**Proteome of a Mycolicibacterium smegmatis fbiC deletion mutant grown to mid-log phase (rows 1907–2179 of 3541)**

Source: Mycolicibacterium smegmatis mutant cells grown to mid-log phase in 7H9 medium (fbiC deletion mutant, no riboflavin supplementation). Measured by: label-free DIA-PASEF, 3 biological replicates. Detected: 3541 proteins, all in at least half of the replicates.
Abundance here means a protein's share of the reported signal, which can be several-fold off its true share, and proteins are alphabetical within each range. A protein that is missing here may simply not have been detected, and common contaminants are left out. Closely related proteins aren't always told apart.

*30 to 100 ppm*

| Gene | Description |
| --- | --- |
| acpS | Holo-[acyl-carrier-protein] synthase |
| aftC | Alpha-(1->3)-arabinofuranosyltransferase |
| alr | Alanine racemase |
| bioA | adenosylmethionine-8-amino-7-oxononanoate transaminase |
| bluB | cob(II)yrinic acid a,c-diamide reductase |
| dapF | Diaminopimelate epimerase |
| dehII | haloacid dehalogenase, type II |
| eccCb1 | ESX-1 secretion system protein EccCb1 |
| eccD3 | ESX-3 secretion system protein EccD3 |
| eccE1 | ESX-1 secretion system protein EccE1 |
| eccE3 | ESX-3 secretion system protein EccE3 |
| egtD | Histidine N-alpha-methyltransferase |
| egtE | Probable hercynylcysteine sulfoxide lyase |
| fadD19 | Medium/long-chain-fatty-acid--CoA/3-oxocholest-4-en-26-oate--CoA ligase |
| galT | galactose-1-phosphate uridylyltransferase |
| hisI | Phosphoribosyl-AMP cyclohydrolase |
| hypC | hydrogenase assembly chaperone HypC/HupF |
| ku | Non-homologous end joining protein Ku |
| lnt | Apolipoprotein N-acyltransferase |
| lon | ATP-dependent protease La |
| lysX | Lysylphosphatidylglycerol biosynthesis bifunctional protein LysX |
| menB | naphthoate synthase |
| mimA | Propane 2-monooxygenase, hydroxylase component large subunit |
| mmsB | 3-hydroxyisobutyrate dehydrogenase |
| MSMEG_0093 | Putative S-adenosyl-L-methionine-dependent methyltransferase MSMEG_0093 |
| MSMEG_0096 | peroxisomal hydratase-dehydrogenase-epimerase |
| MSMEG_0137 | virulence factor mce family protein |
| MSMEG_0166 | GntR-family protein transcriptional regulator |
| MSMEG_0179 | transcriptional regulator, GntR family protein |
| MSMEG_0214 | L-sorbosone dehydrogenase |
| MSMEG_0230 | CopY family transcriptional regulator |
| MSMEG_0363 | TetR-family protein regulatory protein |
| MSMEG_0366 | Uncharacterized protein |
| MSMEG_0454 | GntR-family protein transcriptional regulator |
| MSMEG_0530 | short chain dehydrogenase |
| MSMEG_0553 | probable sugar ABC transporter, substrate-binding protein, putative |
| MSMEG_0563 | Uncharacterized protein |
| MSMEG_0576 | MmpL4 protein |
| MSMEG_0580 | Acyl-CoA thioesterase |
| MSMEG_0592 | putative rhamnose catabolism operon transcriptional regulator |
| MSMEG_0596 | bacterial regulatory protein, GntR family protein |
| MSMEG_0600 | dehydrogenase |
| MSMEG_0638 | Conserved hypothetical proline and threonine rich protein |
| MSMEG_0754 | DUF3151 domain-containing protein |
| MSMEG_0810 | putative pyrimidine permease RutG |
| MSMEG_0819 | N-carbamoyl-L-amino acid amidohydrolase |
| MSMEG_0824 | KANL3/Tex30 alpha/beta hydrolase-like domain-containing protein |
| MSMEG_0839 | ATP-dependent protease La (LON) domain subfamily protein |
| MSMEG_0926 | DUF2505 domain-containing protein |
| MSMEG_0927 | DUF2505 domain-containing protein |
| MSMEG_0947 | acyltransferase |
| MSMEG_0966 | Peptidase |
| MSMEG_0986 | RemM protein |
| MSMEG_1015 | transcriptional regulator, TetR family protein |
| MSMEG_1016 | secreted protein |
| MSMEG_1038 | GTP cyclohydrolase II |
| MSMEG_1043 | GntR-family protein transcriptional regulator |
| MSMEG_1050 | SAM-dependent methyltransferase |
| MSMEG_1068 | regulatory protein |
| MSMEG_1078 | Hydrolase |
| MSMEG_1098 | acyl-CoA synthase |
| MSMEG_1123 | cobalamin synthesis protein |
| MSMEG_1140 | glycerol-3-phosphate dehydrogenase 2 |
| MSMEG_1157 | short chain dehydrogenase |
| MSMEG_1176 | PE-PPE domain-containing protein |
| MSMEG_1198 | Uncharacterized protein |
| MSMEG_1205 | cyclopropane-fatty-acyl-phospholipid synthase 1 |
| MSMEG_1225 | DUF2786 domain-containing protein |
| MSMEG_1226 | sulfatase-modifying factor 1 |
| MSMEG_1245 | phosphoadenosine phosphosulfate reductase |
| MSMEG_1292 | FAD binding domain in molybdopterin dehydrogenase protein |
| MSMEG_1294 | 2-oxo-4-hydroxy-4-carboxy-5-ureidoimidazoline decarboxylase |
| MSMEG_1297 | hydroxydechloroatrazine ethylaminohydrolase |
| MSMEG_1356 | DinB superfamily protein |
| MSMEG_1363 | Glucokinase |
| MSMEG_1374 | ribose ABC transporter, periplasmic binding protein |
| MSMEG_1414 | Amidinotransferase |
| MSMEG_1417 | glyoxalase family protein |
| MSMEG_1428 | glucose-methanol-choline oxidoreductase |
| MSMEG_1573 | carbohydrate kinase family protein |
| MSMEG_1594 | enoyl-CoA hydratase |
| MSMEG_1612 | extracellular solute-binding protein, family protein 3 |
| MSMEG_1658 | ribonuclease, putative |
| MSMEG_1760 | short-chain dehydrogenase/reductase SDR |
| MSMEG_1889 | putative ribosome small subunit-dependent GTPase RsgA |
| MSMEG_1891 | Abasic site processing protein |
| MSMEG_1894 | short chain dehydrogenase |
| MSMEG_1940 | hydrolase, alpha/beta fold family protein |
| MSMEG_1992 | L-carnitine dehydratase/bile acid-inducible protein F |
| MSMEG_2000 | SnoaL-like domain-containing protein |
| MSMEG_2027 | Nitroreductase |
| MSMEG_2072 | 3-hydroxy-3-methylglutaryl-CoA lyase |
| MSMEG_2106 | putative transcriptional regulator |
| MSMEG_2125 | glycerol operon regulatory protein |
| MSMEG_2128 | malonyl CoA decarboxylase |
| MSMEG_2133 | DUF190 domain-containing protein |
| MSMEG_2163 | aldehyde dehydrogenase |
| MSMEG_2164 | transcriptional regulator, putative |
| MSMEG_2171 | L-carnitine dehydratase/bile acid-inducible protein F |
| MSMEG_2248 | two-component system sensor kinase |
| MSMEG_2249 | Luciferase-like domain-containing protein |
| MSMEG_2252 | flavin-type hydroxylase |
| MSMEG_2264 | peptidase M52, hydrogen uptake protein |
| MSMEG_2421 | OsmC-like protein |
| MSMEG_2443 | DUF2469 family protein |
| MSMEG_2456 | 5,10-methylenetetrahydromethanopterin reductase |
| MSMEG_2458 | SsuA/THI5-like domain-containing protein |
| MSMEG_2465 | adenine deaminase |
| MSMEG_2466 | glutaryl-CoA dehydrogenase |
| MSMEG_2467 | transketolase, central region |
| MSMEG_2491 | acetylornithine deacetylase |
| MSMEG_2493 | aminotransferase, class I and II family protein |
| MSMEG_2553 | transcriptional regulator, TetR family protein |
| MSMEG_2582 | Uncharacterized protein |
| MSMEG_2657 | peptidase, M16 family protein |
| MSMEG_2661 | domain of unknown function (306) family protein |
| MSMEG_2665 | TPR repeat-containing protein |
| MSMEG_2681 | proline imino-peptidase |
| MSMEG_2696 | putative conserved membrane alanine rich protein |
| MSMEG_2699 | Erythromycin biosynthesis protein CIII-like C-terminal domain-containing protein |
| MSMEG_2764 | probable conserved alanine rich transmembrane protein |
| MSMEG_2770 | probable conserved integral membrane alanine and leucine rich protein |
| MSMEG_2794 | transcriptional regulator, GntR family protein |
| MSMEG_2850 | mycobacterial family protein 11 protein |
| MSMEG_2910 | transcriptional regulator, GntR family protein |
| MSMEG_3004 | Deazaflavin-dependent nitroreductase family protein |
| MSMEG_3063 | LemA protein |
| MSMEG_3112 | estradiol 17-beta-dehydrogenase 8 |
| MSMEG_3139 | enoyl-CoA hydratase/isomerase |
| MSMEG_3160 | LAO/AO transport system ATPase |
| MSMEG_3262 | L-xylulose reductase |
| MSMEG_3269 | putative sugar ABC transporter ATP-binding protein |
| MSMEG_3270 | SN-glycerol-3-phosphate ABC transporter, ATP-binding protein |
| MSMEG_3347 | nitrilase/cyanide hydratase and apolipoprotein N-acyltransferase |
| MSMEG_3379 | 2-deoxy-D-gluconate 3-dehydrogenase |
| MSMEG_3384 | isoflavone reductase |
| MSMEG_3430 | SAM-dependent methyltransferase |
| MSMEG_3476 | peptidase, M48 family protein |
| MSMEG_3492 | phosphodiesterase |
| MSMEG_3495 | MmpS5 protein |
| MSMEG_3544 | Luciferase-like domain-containing protein |
| MSMEG_3581 | FabG protein |
| MSMEG_3609 | hydride transferase 1 |
| MSMEG_3636 | ferric iron-binding periplasmic protein of ABC transporter |
| MSMEG_3684 | nuclear transport factor 2 (NTF2) domain family protein |
| MSMEG_3710 | cytochrome b561 family protein |
| MSMEG_3764 | UPF0434 protein MSMEG_3764 |
| MSMEG_3786 | D-amino acid deaminase |
| MSMEG_3872 | precorrin-8X methylmutase |
| MSMEG_3904 | LppK protein |
| MSMEG_3915 | NAD-dependent alcohol dehydrogenase |
| MSMEG_3947 | 6-phosphofructokinase isozyme 2 |
| MSMEG_3959 | transcriptional regulator |
| MSMEG_3970 | glutamyl-tRNA(Gln) amidotransferase subunit A |
| MSMEG_3973 | N-methylhydantoinase |
| MSMEG_3980 | transcriptional regulator, GntR family protein |
| MSMEG_3995 | Putative hydrolase MSMEG_3995/MSMEI_3903 |
| MSMEG_4006 | transcriptional regulator, CdaR, putative |
| MSMEG_4014 | N-carbamoyl-L-amino acid amidohydrolase |
| MSMEG_4084 | putative acyl-CoA dehydrogenase |
| MSMEG_4112 | cyclohexanecarboxylate-CoA ligase |
| MSMEG_4128 | Methyltransferase type 12 domain-containing protein |
| MSMEG_4183 | phosphoglycolate phosphatase, chromosomal |
| MSMEG_4204 | Catalase |
| MSMEG_4215 | phosphoribosyltransferase |
| MSMEG_4243 | serine/threonine-protein kinase PK-1 |
| MSMEG_4250 | putative membrane transport ATPase |
| MSMEG_4295 | hydrolase, alpha/beta fold family protein |
| MSMEG_4308 | 5'-nucleotidase |
| MSMEG_4309 | Low molecular weight protein-tyrosine-phosphatase |
| MSMEG_4321 | DUF3052 domain-containing protein |
| MSMEG_4324 | Regulator of polyketide synthase expression |
| MSMEG_4349 | Conserved hypothetical proline rich protein |
| MSMEG_4391 | acyl-CoA dehydrogenase-family protein |
| MSMEG_4501 | sodium:dicarboxylate symporter |
| MSMEG_4502 | Ribosomal RNA small subunit methyltransferase E |
| MSMEG_4577 | DegV family protein |
| MSMEG_4620 | NAD-dependent deacetylase 1 |
| MSMEG_4622 | transcriptional regulator, TetR family protein |
| MSMEG_4631 | DUF937 domain-containing protein |
| MSMEG_4644 | molybdopterin-guanine dinucleotide biosynthesis protein A |
| MSMEG_4650 | putative oxidoreductase YisS |
| MSMEG_4658 | sugar ABC transporter substrate-binding protein |
| MSMEG_4712 | pyruvate dehydrogenase E1 component, alpha subunit |
| MSMEG_4717 | Carboxyl transferase domain protein |
| MSMEG_4719 | peptidase S9, prolyl oligopeptidase |
| MSMEG_4912 | putative helicase |
| MSMEG_4967 | Luciferase-like domain-containing protein |
| MSMEG_4998 | hydrolase, alpha/beta fold family protein |
| MSMEG_5010 | Smu12A |
| MSMEG_5018 | Adenylate and Guanylate cyclase catalytic domain protein |
| MSMEG_5032 | putative transcriptional regulator |
| MSMEG_5120 | Transcriptional regulator |
| MSMEG_5176 | methyltransferase type 11 |
| MSMEG_5241 | GAF family protein |
| MSMEG_5258 | steroid delta-isomerase |
| MSMEG_5268 | Integral membrane protein |
| MSMEG_5281 | LpqV protein |
| MSMEG_5340 | TetR-family protein transcriptional regulator |
| MSMEG_5349 | Mycothiol-dependent maleylpyruvate isomerase metal-binding domain-containing protein |
| MSMEG_5353 | putative methyltransferase |
| MSMEG_5445 | conserved hypothetical protein |
| MSMEG_5458 | Acetyltransferase Pat |
| MSMEG_5469 | acetyltransferase, GNAT family protein |
| MSMEG_5514 | Lipoprotein LpqN |
| MSMEG_5566 | transcriptional regulator |
| MSMEG_5682 | p-aminobenzoate N-oxygenase AurF |
| MSMEG_5687 | 23s ribosomal RNA methyltransferase |
| MSMEG_5697 | integral membrane protein |
| MSMEG_5768 | HTH tetR-type domain-containing protein |
| MSMEG_5786 | Thiredoxin |
| MSMEG_5843 | DUF1707 domain-containing protein |
| MSMEG_5857 | putative oxidoreductase |
| MSMEG_5862 | short chain dehydrogenase |
| MSMEG_5878 | serine esterase, cutinase family protein |
| MSMEG_5886 | enoyl-CoA hydratase |
| MSMEG_5899 | virulence factor Mce family protein |
| MSMEG_5902 | ABC transporter permease |
| MSMEG_5920 | FMN-dependent monooxygenase |
| MSMEG_6003 | coenzyme A transferase, subunit B |
| MSMEG_6037 | 2-hydroxy-6-ketonona-2,4-dienedioic acid hydrolase |
| MSMEG_6044 | HTH-type transcriptional regulator MSMEG_6044/MSMEI_5883 |
| MSMEG_6050 | solute-binding lipoprotein |
| MSMEG_6052 | ABC transport protein, ATP-binding subunit |
| MSMEG_6069 | CobW/P47K C- domain protein |
| MSMEG_6081 | Uncharacterized protein |
| MSMEG_6125 | transcriptional regulatory protein |
| MSMEG_6130 | two-component sensor protein |
| MSMEG_6185 | NTP pyrophosphohydrolase |
| MSMEG_6192 | DUF4177 domain-containing protein |
| MSMEG_6194 | beta-lactamase related protein |
| MSMEG_6206 | serine/threonine protein kinase PksC |
| MSMEG_6234 | CBS domain pair protein |
| MSMEG_6251 | PknH-like extracellular domain-containing protein |
| MSMEG_6263 | glutamate synthase family protein |
| MSMEG_6264 | putative oxidoreductase |
| MSMEG_6290 | putative DNA-binding protein |
| MSMEG_6321 | glycerol dehydratase large subunit |
| MSMEG_6340 | short-chain dehydrogenase/reductase SDR |
| MSMEG_6341 | 6-phosphogluconate dehydrogenase, NAD-binding |
| MSMEG_6425 | rhodanese-like domain protein |
| MSMEG_6474 | nucleoside-diphosphate-sugar epimerase |
| MSMEG_6482 | secreted protein |
| MSMEG_6577 | methylmalonyl-CoA carboxyltransferase 12S subunit |
| MSMEG_6593 | ATP-binding protein |
| MSMEG_6601 | Protein kinase |
| MSMEG_6603 | NADH:flavin oxidoreductase/nadh oxidase |
| MSMEG_6645 | 2-methylcitrate dehydratase 2 |
| MSMEG_6673 | 6-aminohexanoate-cyclic-dimer hydrolase |
| MSMEG_6688 | regulatory protein |
| MSMEG_6690 | glutamine amidotransferase class-I |
| MSMEG_6731 | transcriptional regulatory protein |
| MSMEG_6802 | ABC transporter ATP-binding protein |
| MSMEG_6829 | transcriptional regulatory protein |
| MSMEG_6863 | class II aldolase/adducin domain protein |
| MSMEG_6876 | branched chain amino acid transport ATP-binding protein |
| MSMEG_6906 | putative hydrolase |
| mycP1 | Mycosin-1 |
| nadB | L-aspartate oxidase |
| nirB | nitrite reductase |
| octT | Diglucosylglycerate octanoyltransferase |
| pbpA | Peptidoglycan D,D-transpeptidase PbpA |
| pdxT | Pyridoxal 5'-phosphate synthase subunit PdxT |
| ptsI | phosphoenolpyruvate-protein phosphotransferase |
| recC | RecBCD enzyme subunit RecC |
| recD | RecBCD enzyme subunit RecD |
| recG | ATP-dependent DNA helicase RecG |
| recR | Recombination protein RecR |
| ripA | Peptidoglycan endopeptidase RipA |
| rnc | Ribonuclease 3 |
| speB | agmatinase |
| ureA | Urease subunit gamma |
| ureB | urease, beta subunit |